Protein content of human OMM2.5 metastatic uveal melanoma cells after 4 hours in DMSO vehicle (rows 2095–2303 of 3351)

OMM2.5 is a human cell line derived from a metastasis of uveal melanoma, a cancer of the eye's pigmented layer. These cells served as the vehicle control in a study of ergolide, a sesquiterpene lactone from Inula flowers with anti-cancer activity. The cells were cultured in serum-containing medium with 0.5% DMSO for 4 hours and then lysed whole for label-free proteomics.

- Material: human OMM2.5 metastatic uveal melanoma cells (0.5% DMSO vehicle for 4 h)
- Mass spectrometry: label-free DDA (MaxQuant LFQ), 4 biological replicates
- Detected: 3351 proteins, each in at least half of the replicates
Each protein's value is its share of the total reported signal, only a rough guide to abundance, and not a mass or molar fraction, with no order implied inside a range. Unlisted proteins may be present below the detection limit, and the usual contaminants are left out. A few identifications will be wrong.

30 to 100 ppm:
- AASS – Alpha-aminoadipic semialdehyde synthase, mitochondrial
- AATF – Protein AATF
- ABCF3 – ATP-binding cassette sub-family F member 3
- ACAA1 – 3-ketoacyl-CoA thiolase, peroxisomal
- ACO1 – Cytoplasmic aconitate hydratase
- ADRM1 – Proteasomal ubiquitin receptor ADRM1
- AK3 – GTP:AMP phosphotransferase AK3, mitochondrial
- AKAP8L – A-kinase anchor protein 8-like
- ALKBH5 – RNA demethylase ALKBH5
- APOL2 – Apolipoprotein L2
- ARAP1 – Arf-GAP with Rho-GAP domain, ANK repeat and PH domain-containing protein 1
- ARFGEF2 – Brefeldin A-inhibited guanine nucleotide-exchange protein 2
- ARL6IP4 – ADP-ribosylation factor-like protein 6-interacting protein 4
- ARMCX3 – Armadillo repeat-containing X-linked protein 3
- ARPIN – Arpin
- ASAP1 – Arf-GAP with SH3 domain, ANK repeat and PH domain-containing protein 1
- ATL2 – Atlastin-2
- ATP6AP2 – Renin receptor
- BNIP1 – Vesicle transport protein SEC20
- BOP1 – Ribosome biogenesis protein BOP1
- BRD2 – Bromodomain-containing protein 2
- CCDC12 – Coiled-coil domain-containing protein 12
- CCDC50 – Coiled-coil domain-containing protein 50
- CDC40 – Pre-mRNA-processing factor 17
- CDK7 – Cyclin-dependent kinase 7
- CENPF – Centromere protein F
- CEP97 – Centrosomal protein of 97 kDa
- CERT1 – Ceramide transfer protein
- CHD1 – Chromodomain-helicase-DNA-binding protein 1
- CHERP – Calcium homeostasis endoplasmic reticulum protein
- CHMP5 – Charged multivesicular body protein 5
- CHMP6 – Charged multivesicular body protein 6
- CMAS – N-acylneuraminate cytidylyltransferase
- CNOT3 – CCR4-NOT transcription complex subunit 3
- COMMD10 – COMM domain-containing protein 10
- COMMD6 – COMM domain-containing protein 6
- COPS8 – COP9 signalosome complex subunit 8
- CPSF7 – Cleavage and polyadenylation specificity factor subunit 7
- CSNK2A2 – Casein kinase II subunit alpha'
- CSTF3 – Cleavage stimulation factor subunit 3
- CYB5R1 – NADH-cytochrome b5 reductase 1
- CYC1 – Cytochrome c1, heme protein, mitochondrial
- CYP27A1 – Sterol 26-hydroxylase, mitochondrial
- DBT – Lipoamide acyltransferase component of branched-chain alpha-keto acid dehydrogenase complex, mitochondrial
- DCAF7 – DDB1- and CUL4-associated factor 7
- DCTN3 – Dynactin subunit 3
- DCUN1D1 – DCN1-like protein 1
- DDX41 – Probable ATP-dependent RNA helicase DDX41
- DERA – Deoxyribose-phosphate aldolase
- DIAPH2 – Protein diaphanous homolog 2
- DIDO1 – Death-inducer obliterator 1
- DIP2B – Disco-interacting protein 2 homolog B
- DNASE2 – Deoxyribonuclease-2-alpha
- DPF2 – Zinc finger protein ubi-d4
- DPM1 – Dolichol-phosphate mannosyltransferase subunit 1
- DPP9 – Dipeptidyl peptidase 9
- ECPAS – Proteasome adapter and scaffold protein ECM29
- EED – Polycomb protein EED
- ELAC2 – Zinc phosphodiesterase ELAC protein 2
- EMC2 – ER membrane protein complex subunit 2
- ERAL1 – GTPase Era, mitochondrial
- EXOC6B – Exocyst complex component 6B
- EXOC7 – Exocyst complex component 7
- FAH – Fumarylacetoacetase
- FAM120A – Constitutive coactivator of PPAR-gamma-like protein 1
- FARSA – Phenylalanine--tRNA ligase alpha subunit
- FDX1 – Adrenodoxin, mitochondrial
- FKBP8 – Peptidyl-prolyl cis-trans isomerase FKBP8
- FXN – Frataxin, mitochondrial
- GCLC – Glutamate--cysteine ligase catalytic subunit
- GIGYF2 – GRB10-interacting GYF protein 2
- GINS3 – DNA replication complex GINS protein PSF3
- GLB1 – Beta-galactosidase
- GLYR1 – Cytokine-like nuclear factor N-PAC
- GNAI1 – Guanine nucleotide-binding protein G(i) subunit alpha-1
- GNAO1 – Guanine nucleotide-binding protein G(o) subunit alpha
- GPD1L – Glycerol-3-phosphate dehydrogenase 1-like protein
- GPX8 – Probable glutathione peroxidase 8
- GSTA3/GSTA5/GSTA2/… – Glutathione S-transferase A3
- GSTT1 – Glutathione S-transferase theta-1
- HDDC2 – 5'-deoxynucleotidase HDDC2
- HGH1 – Protein HGH1 homolog
- HMBS – Porphobilinogen deaminase
- HMCES – Abasic site processing protein HMCES
- HMG20A – High mobility group protein 20A
- HMGN3 – High mobility group nucleosome-binding domain-containing protein 3
- HSD17B12 – Very-long-chain 3-oxoacyl-CoA reductase
- HSP90AB4P – Putative heat shock protein HSP 90-beta 4
- HTATIP2 – Protein HTATIP2
- IDH3G – Isocitrate dehydrogenase [NAD] subunit gamma, mitochondrial
- IGBP1 – Immunoglobulin-binding protein 1
- IMP3 – U3 small nucleolar ribonucleoprotein protein IMP3
- INPPL1 – Phosphatidylinositol 3,4,5-trisphosphate 5-phosphatase 2
- IPO9 – Importin-9
- KIF21A – Kinesin-like protein KIF21A
- KNOP1 – Lysine-rich nucleolar protein 1
- L2HGDH – L-2-hydroxyglutarate dehydrogenase, mitochondrial
- LANCL2 – LanC-like protein 2
- LARS2 – Leucine--tRNA ligase, mitochondrial
- LGALSL – Galectin-related protein
- LNPEP – Leucyl-cystinyl aminopeptidase
- LYRM7 – Complex III assembly factor LYRM7
- MACF1 – Microtubule-actin cross-linking factor 1, isoforms 1/2/3/4/5
- MAN2B1 – Lysosomal alpha-mannosidase
- MAP2K4 – Dual specificity mitogen-activated protein kinase kinase 4
- MBD3 – Methyl-CpG-binding domain protein 3
- MBOAT7 – Membrane-bound acylglycerophosphatidylinositol O-acyltransferase MBOAT7
- MCCC2 – Methylcrotonoyl-CoA carboxylase beta chain, mitochondrial
- METTL1 – tRNA (guanine-N(7)-)-methyltransferase
- MRE11 – Double-strand break repair protein MRE11
- MRPL17 – Large ribosomal subunit protein bL17m
- MRPL53 – Large ribosomal subunit protein mL53
- MRPS14 – Small ribosomal subunit protein uS14m
- MT-CO1 – Cytochrome c oxidase subunit 1
- MTCH1 – Mitochondrial carrier homolog 1
- MYO18A – Unconventional myosin-XVIIIa
- NAPRT – Nicotinate phosphoribosyltransferase
- NCAPD2 – Condensin complex subunit 1
- NCAPH – Condensin complex subunit 2
- NCEH1 – Neutral cholesterol ester hydrolase 1
- NCKAP1 – Nck-associated protein 1
- NDUFA12 – NADH dehydrogenase [ubiquinone] 1 alpha subcomplex subunit 12
- NDUFA2 – NADH dehydrogenase [ubiquinone] 1 alpha subcomplex subunit 2
- NDUFS5 – NADH dehydrogenase [ubiquinone] iron-sulfur protein 5
- NELFB – Negative elongation factor B
- NOL11 – Nucleolar protein 11
- NUBPL – Iron-sulfur cluster transfer protein NUBPL
- NUP160 – Nuclear pore complex protein Nup160
- NUP35 – Nucleoporin NUP35
- NUP54 – Nucleoporin p54
- OGA – Protein O-GlcNAcase
- OSTF1 – Osteoclast-stimulating factor 1
- OSTM1 – Osteopetrosis-associated transmembrane protein 1
- PAF1 – RNA polymerase II-associated factor 1 homolog
- PBRM1 – Protein polybromo-1
- PDXK – Pyridoxal kinase
- PI4KA – Phosphatidylinositol 4-kinase alpha
- PI4KB – Phosphatidylinositol 4-kinase beta
- PLIN2 – Perilipin-2
- PLXNC1 – Plexin-C1
- POLA2 – DNA polymerase alpha subunit B
- POLR1B – DNA-directed RNA polymerase I subunit RPA2
- PPAN – Suppressor of SWI4 1 homolog
- PPFIBP1 – Liprin-beta-1
- PPP1R8 – Nuclear inhibitor of protein phosphatase 1
- PPP4R2 – Serine/threonine-protein phosphatase 4 regulatory subunit 2
- PPP4R3A – Serine/threonine-protein phosphatase 4 regulatory subunit 3A
- PPP6C – Serine/threonine-protein phosphatase 6 catalytic subunit
- PREPL – Prolyl endopeptidase-like
- PRIM2 – DNA primase large subunit
- PTCD3 – Small ribosomal subunit protein mS39
- PTPN23 – Tyrosine-protein phosphatase non-receptor type 23
- PUM2 – Pumilio homolog 2
- PUS7 – Pseudouridylate synthase 7 homolog
- PYM1 – Partner of Y14 and mago
- RABEP1 – Rab GTPase-binding effector protein 1
- RAI14 – Ankycorbin
- RALB – Ras-related protein Ral-B
- RBBP9 – Serine hydrolase RBBP9
- RCL1 – RNA 3'-terminal phosphate cyclase-like protein
- RELA – Transcription factor p65
- REXO2 – Oligoribonuclease, mitochondrial
- RNF114 – E3 ubiquitin-protein ligase RNF114
- RNF20 – E3 ubiquitin-protein ligase BRE1A
- RSRC1 – Serine/Arginine-related protein 53
- RUFY1 – RUN and FYVE domain-containing protein 1
- SEC23IP – SEC23-interacting protein
- SEC24A – Protein transport protein Sec24A
- SHC1 – SHC-transforming protein 1
- SIGMAR1 – Sigma non-opioid intracellular receptor 1
- SIN3A – Paired amphipathic helix protein Sin3a
- SLC2A1 – Solute carrier family 2, facilitated glucose transporter member 1
- SNF8 – Vacuolar-sorting protein SNF8
- SORBS1 – Sorbin and SH3 domain-containing protein 1
- SRBD1 – S1 RNA-binding domain-containing protein 1
- SRFBP1 – Serum response factor-binding protein 1
- SRPK2 – SRSF protein kinase 2
- STAG3 – Cohesin subunit SA-3
- STAMBP – STAM-binding protein
- STK10 – Serine/threonine-protein kinase 10
- SUN1 – SUN domain-containing protein 1
- SURF6 – Surfeit locus protein 6
- TARS2 – Threonine--tRNA ligase, mitochondrial
- TBRG4 – FAST kinase domain-containing protein 4
- TFAP2A – Transcription factor AP-2-alpha
- TFIP11 – Tuftelin-interacting protein 11
- TGOLN2 – Trans-Golgi network integral membrane protein 2
- THEM4 – Acyl-coenzyme A thioesterase THEM4
- TMA16 – Translation machinery-associated protein 16
- TMED5 – Transmembrane emp24 domain-containing protein 5
- TMX4 – Thioredoxin-related transmembrane protein 4
- TOMM22 – Mitochondrial import receptor subunit TOM22 homolog
- TOX4/TOX3 – TOX high mobility group box family member 4
- TP53RK – EKC/KEOPS complex subunit TP53RK
- TRUB1 – Pseudouridylate synthase TRUB1
- UBE2O – (E3-independent) E2 ubiquitin-conjugating enzyme
- UBE2T – Ubiquitin-conjugating enzyme E2 T
- UBE3A – Ubiquitin-protein ligase E3A
- UGDH – UDP-glucose 6-dehydrogenase
- USP15 – Ubiquitin carboxyl-terminal hydrolase 15
- USP9X/USP9Y – Ubiquitin carboxyl-terminal hydrolase 9X
- UTP3 – Something about silencing protein 10
- UTRN – Utrophin
- VPS4B – Vacuolar protein sorting-associated protein 4B
- VTI1B – Vesicle transport through interaction with t-SNAREs homolog 1B
- WASHC5 – WASH complex subunit 5
- WNK1 – Serine/threonine-protein kinase WNK1
- ZC3H14 – Zinc finger CCCH domain-containing protein 14
- ZNF638 – Zinc finger protein 638